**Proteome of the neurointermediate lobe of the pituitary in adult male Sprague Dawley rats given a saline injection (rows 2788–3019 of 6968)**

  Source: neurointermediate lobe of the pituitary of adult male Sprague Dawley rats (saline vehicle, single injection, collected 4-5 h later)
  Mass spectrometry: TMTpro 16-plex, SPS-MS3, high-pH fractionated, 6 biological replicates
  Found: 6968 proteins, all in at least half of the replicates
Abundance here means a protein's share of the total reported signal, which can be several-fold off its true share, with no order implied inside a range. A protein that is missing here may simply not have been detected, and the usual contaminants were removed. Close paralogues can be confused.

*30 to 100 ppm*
Gene	Name
A0A8I6A8X0	Uncharacterized protein
Abca1	ATP-binding cassette subfamily A member 1
Acaa1a	3-ketoacyl-CoA thiolase A, peroxisomal
Acadsb	Short/branched chain specific acyl-CoA dehydrogenase, mitochondrial
Acot2	Acyl-coenzyme A thioesterase 2, mitochondrial
Acss2	Acyl-CoA synthetase short-chain family member 2
Actr1b	Actin-related protein 1B
Adar	Double-stranded RNA-specific adenosine deaminase
Adcy5	Adenylate cyclase type 5
Agpat3	1-acylglycerol-3-phosphate O-acyltransferase 3
Agps	Alkyldihydroxyacetonephosphate synthase, peroxisomal
Ahctf1	AT hook-containing transcription factor 1
Ahcyl1	S-adenosylhomocysteine hydrolase-like protein 1
Akap13	A-kinase anchor protein 13
Aldh1a2	Retinal dehydrogenase 2
Ap3m2	AP-3 complex subunit mu-2
Apoc1	Apolipoprotein C-I
Arfgap2	ADP-ribosylation factor GTPase-activating protein 2
Arfrp1	ADP-ribosylation factor-related protein 1
Armcx3	Armadillo repeat-containing X-linked protein 3
Arpc5l	Actin-related protein 2/3 complex subunit 5-like protein
Ate1	Arginyl-tRNA--protein transferase 1
Atxn2	Ataxin 2
Baiap3	BAI1-associated protein 3
Borcs5	BLOC-1-related complex subunit 5
Cacnb3	Voltage-dependent L-type calcium channel subunit beta-3
Camkk1	Calcium/calmodulin-dependent protein kinase kinase 1
Cant1	Soluble calcium-activated nucleotidase 1
Capg	Macrophage-capping protein
Cd200	OX-2 membrane glycoprotein
Cd9	CD9 antigen
Cdkn1b	Cyclin-dependent kinase inhibitor 1B
Cdkn2aip	CDKN2A-interacting protein
Cep170b	Centrosomal protein 170B
Cirbp	Cold-inducible RNA-binding protein
Clip3	CAP-GLY domain-containing linker protein 3
Clk2	CDC-like kinase 2
Clptm1	CLPTM1 regulator of GABA type A receptor forward-trafficking
Cnnm3	Cyclin and CBS domain divalent metal cation transport mediator 3
Cnot10	CCR4-NOT transcription complex subunit 10
Cnrip1	CB1 cannabinoid receptor-interacting protein 1
Cnst	Consortin, connexin sorting protein
Commd5	COMM domain-containing protein 5
Commd6	COMM domain-containing 6
Cox7a2l	Cytochrome c oxidase subunit 7A2-like
Cpamd8	C3 and PZP-like, alpha-2-macroglobulin domain-containing 8
Cpne1	Copine-1
Csnk1e	Casein kinase 1 epsilon
Cst6	Cystatin E/M
Cwc15	Spliceosome-associated protein CWC15 homolog
Cyb5a	Cytochrome b5
Dap3	Death-associated protein 3
Dcun1d1	Defective in cullin neddylation 1 domain-containing 1
Dido1	Death inducer-obliterator 1
Dip2b	Disco-interacting protein 2 homolog B
Dnajc11	DnaJ (Hsp40) homolog, subfamily C, member 11
Drg1	Developmentally-regulated GTP-binding protein 1
Dusp3	Dual-specificity phosphatase 3
Dynlrb1	Dynein light chain roadblock-type 1
Eif2ak2	Interferon-induced, double-stranded RNA-activated protein kinase
Eif2ak4	eIF-2-alpha kinase GCN2
Eml6	EMAP-like 6
Entpd1	Ectonucleoside triphosphate diphosphohydrolase 1
Epcam	Epithelial cell adhesion molecule
Epha4	Receptor protein-tyrosine kinase
Epn2	Epsin-2
Eppk1	Epiplakin 1
Erbb4	Receptor tyrosine-protein kinase erbB-4
Ergic3	ERGIC and golgi 3
Erlec1	Endoplasmic reticulum lectin 1
Exoc3	Exocyst complex component 3
F9	Coagulation factor IX
Fam162a	Protein FAM162A
Fat1	FAT atypical cadherin 1
Fhl2	Four and a half LIM domains protein 2
Fkbp11	Peptidylprolyl isomerase
Fmn2	Formin 2
Fzd2	Frizzled-2
Galm	Galactose mutarotase
Gar1	H/ACA ribonucleoprotein complex subunit 1
Gm2a	GM2 ganglioside activator
Gmpr2	GMP reductase
Gnaz	Guanine nucleotide-binding protein G(z) subunit alpha
Gosr2	Golgi SNAP receptor complex member 2
Gphn	Gephyrin
Gpr158	Probable G-protein-coupled receptor 158
H1fx	H1.10 linker histone
Hcls1	Hematopoietic cell-specific Lyn substrate 1
Hdac2	Histone deacetylase 2
Heatr5b	HEAT repeat-containing 5B
Hectd3	HECT domain E3 ubiquitin protein ligase 3
Herc2	HECT and RLD domain-containing E3 ubiquitin protein ligase 2
Hexa	Beta-hexosaminidase subunit alpha
Hmgcl	Hydroxymethylglutaryl-CoA lyase, mitochondrial
Hspa12b	Heat shock protein family A (Hsp70) member 12B
Hyi	Putative hydroxypyruvate isomerase
Ilkap	Integrin-linked kinase-associated serine/threonine phosphatase 2C
Itgb5	Integrin subunit beta 5
Itm2c	Integral membrane protein 2C
Jak1	Janus kinase 1
Ldah	Lipid droplet-associated hydrolase
Lmcd1	LIM and cysteine-rich domains 1
Lmod1	Leiomodin-1
LOC100912599	NADH dehydrogenase (ubiquinone) Fe-S protein 6
Lpp	Lipoma-preferred partner homolog
Lrch2	Leucine-rich repeats and calponin homology (CH) domain containing 2
Man2b1	Mannosidase, alpha, class 2B, member 1
Manba	Beta-mannosidase
Mbnl2	Muscleblind-like protein 2
Mboat7l1	Membrane-bound O-acyltransferase domain-containing 7-like 1
Mcam	Cell surface glycoprotein MUC18
Mesd	LRP chaperone MESD
Mfge8	Lactadherin
Mipep	Mitochondrial intermediate peptidase
Mospd2	Motile sperm domain containing 2
Mpdu1	Mannose-P-dolichol utilization defect 1 protein
Mrpl39	Mitochondrial ribosomal protein L39
Mrpl40	Large ribosomal subunit protein mL40
Mt-nd5	NADH-ubiquinone oxidoreductase chain 5
Mtx1	Metaxin 1
Mtx2	Metaxin 2
Ncs1	Neuronal calcium sensor 1
Ndrg3	Protein NDRG3
Ndufa11	NADH dehydrogenase [ubiquinone] 1 alpha subcomplex subunit 11
Ndufb8	NADH:ubiquinone oxidoreductase subunit B8
Ndufc2	NADH dehydrogenase [ubiquinone] 1 subunit C2
Necap2	Adaptin ear-binding coat-associated protein 2
Negr1	Neuronal growth regulator 1
Nelfa	Negative elongation factor complex member A
Niban1	Protein Niban 1
Nipbl	NIPBL, cohesin loading factor
Npdc1	Neural proliferation, differentiation and control, 1
Nrbp1	Nuclear receptor-binding protein 1
Nudt9	ADP-ribose pyrophosphatase, mitochondrial
Nufip2	Nuclear FMR1-interacting protein 2
Nup210	Nuclear pore membrane glycoprotein 210
Olfm2	Noelin-2
P33monox	Putative monooxygenase p33MONOX
Pabpn1	Poly(A)-binding protein, nuclear 1
Parm1	Prostate androgen-regulated mucin-like protein 1 homolog
Parp1	Poly [ADP-ribose] polymerase 1
Parp10	Poly [ADP-ribose] polymerase
Pcdh17	Protocadherin 17
Pdk2	[Pyruvate dehydrogenase (acetyl-transferring)] kinase isozyme 2, mitochondrial
Pex1	Peroxin-1
Phf6	PHD finger protein 6
Pik3c2a	Phosphatidylinositol 3-kinase, C2 domain containing, alpha polypeptide (Predicted), isoform CRA_a
Pik3c3	Phosphatidylinositol 3-kinase catalytic subunit type 3
Pikfyve	Phosphoinositide kinase, FYVE-type zinc finger-containing
Pin1	Peptidylprolyl cis/trans isomerase, NIMA-interacting 1
Pip4p2	Type 2 phosphatidylinositol 4,5-bisphosphate 4-phosphatase
Plrg1	Pleiotropic regulator 1
Pnpla8	Calcium-independent phospholipase A2-gamma
Ppp1r1a	Protein phosphatase 1 regulatory subunit 1A
Ppp1r1b	Protein phosphatase 1 regulatory subunit 1B
Ppp2ca	Serine/threonine-protein phosphatase 2A catalytic subunit alpha isoform
Ppp3ca	Protein phosphatase 3 catalytic subunit alpha
Ppp3cb	Serine/threonine-protein phosphatase 2B catalytic subunit beta isoform
Ppp6r2	Protein phosphatase 6, regulatory subunit 2
Prdx4	Peroxiredoxin-4
Ptcd3	Pentatricopeptide repeat domain 3
Ptgs1	Prostaglandin G/H synthase 1
Pum1	Pumilio RNA-binding family member 1
Pxn	Paxillin
Rab22a	RAB22A, member RAS oncogene family
Rab23	RAB23, member RAS oncogene family
Rab27a	Ras-related protein Rab-27A
Rab4b	Ras-related protein Rab-4B
Rab5a	Ras-related protein Rab-5A
Rab9b	RAB9B, member RAS oncogene family
Rad23a	RAD23 homolog A, nucleotide excision repair protein
Raver1	Ribonucleoprotein PTB-binding 1
Rela	RELA proto-oncogene, NF-kB subunit
Rexo2	Oligoribonuclease, mitochondrial
RGD1311739	Similar to RIKEN cDNA 1700037H04
Rnf20	E3 ubiquitin protein ligase
Rnf31	RBR-type E3 ubiquitin transferase
Rnps1	RNA-binding protein with serine-rich domain 1
Rpl26	Large ribosomal subunit protein uL24
Rpl27a	Large ribosomal subunit protein uL15
Rpl37a	Large ribosomal subunit protein eL43
Rprd1b	Regulation of nuclear pre-mRNA domain-containing 1B
S100a11	Protein S100-A11
Safb2	Scaffold attachment factor B2
Sars2	Serine--tRNA ligase
Sec11c	Signal peptidase complex catalytic subunit SEC11C
Siae	Sialate O-acetylesterase
Sirt5	NAD-dependent protein deacylase sirtuin-5, mitochondrial
Slc25a46	Mitochondrial outer membrane protein SLC25A46
Slc44a2	Choline transporter-like protein 2
Slc4a4	Anion exchange protein
Smap1	Small ArfGAP 1
Smpd3	Sphingomyelin phosphodiesterase
Snrpa	U1 small nuclear ribonucleoprotein A
Snrpg	Small nuclear ribonucleoprotein G
Sp100	SP100 nuclear antigen
Spag7	Sperm-associated antigen 7
Srek1	Splicing factor, arginine/serine-rich 12, isoform CRA_a
Sri	Sorcin
Stk26	Protein kinase domain-containing protein
Ston2	Stonin-2
Stra6	Receptor for retinol uptake STRA6
Stt3b	Dolichyl-diphosphooligosaccharide--protein glycotransferase
Suox	Sulfite oxidase, mitochondrial
Supt6h	Transcription elongation factor spt6
Surf4	Surfeit locus protein 1
Tapbp	TAP binding protein, isoform CRA_a
Tfpi	Tissue factor pathway inhibitor
Thsd7a	Thrombospondin type 1 domain-containing 7A
Timm10	Mitochondrial import inner membrane translocase subunit Tim10
Timm9	Mitochondrial import inner membrane translocase subunit Tim9
Tmem130	Transmembrane protein 130
Tmem87a	Transmembrane protein 87A
Tmtc3	Dolichyl-phosphate-mannose--protein mannosyltransferase
Tom1	Target of myb1 membrane-trafficking protein
Tomm40	Mitochondrial import receptor subunit TOM40 homolog
Traf3	TNF receptor-associated factor
Trappc4	Trafficking protein particle complex subunit
Trrap	Transformation/transcription domain-associated protein
Tsnax	Translin-associated protein X
Txndc9	Thioredoxin domain-containing protein 9
Upf3b	UPF3B, regulator of nonsense mediated mRNA decay
Vps39	VPS39 subunit of HOPS complex
Vps41	VPS41 subunit of HOPS complex
Wdr48	WD repeat domain 48
Wdr82	WD repeat domain 82
Wipi2	WD repeat domain phosphoinositide-interacting protein 2
Zadh2	Zinc binding alcohol dehydrogenase, domain containing 2 (Predicted)
Zdbf2	Zinc finger, DBF-type-containing 2
Zdhhc5	Palmitoyltransferase ZDHHC5
Zmym3	Zinc finger MYM-type-containing 3
Zyx	Zyxin